Synapse defective 1, Rho GTPase, homolog 2 (C. elegans) (Syde2) in Mus musculus

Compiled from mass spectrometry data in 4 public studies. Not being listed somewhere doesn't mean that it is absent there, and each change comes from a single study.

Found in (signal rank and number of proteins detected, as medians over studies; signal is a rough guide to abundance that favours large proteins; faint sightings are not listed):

glomeruli	no. 3300 of 9700 (1 study)
embryonic stem cells	no. 3800 of 7200 (1 study)

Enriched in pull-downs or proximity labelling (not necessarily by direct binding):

FLAG-Eif4a2 PTC pull-down vs empty FLAG vector — anti-FLAG pull-downs from Eif4a2-knockout mouse embryonic stem cells — quantified only in Eif4a2 PTC (n=3)

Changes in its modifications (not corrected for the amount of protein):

S1203 phosphorylation (E9PUP1): insulin (100 nM, 10 min) vs no insulin, in control cells — mouse 3T3-L1 adipocytes differentiated in culture — 2.8-fold higher (n=6)
S1203 phosphorylation (E9PUP1): insulin (100 nM, 10 min) vs no insulin, in dexamethasone-treated cells — mouse 3T3-L1 adipocytes differentiated in culture — 4.3-fold higher (n=4)
S1203 phosphorylation (E9PUP1): insulin (100 nM, 10 min) vs no insulin, in MPQ-treated cells — mouse 3T3-L1 adipocytes differentiated in culture — 3.5-fold higher (n=4)
S1203 phosphorylation (E9PUP1): chronic insulin vs untreated, both insulin-stimulated — mouse 3T3-L1 adipocytes differentiated in culture — 2.8-fold lower (n=4); this study has 2 more such comparisons
S743 phosphorylation (E9PUP1): dexamethasone vs untreated, both insulin-stimulated — mouse 3T3-L1 adipocytes differentiated in culture — 1.7-fold higher (n=4)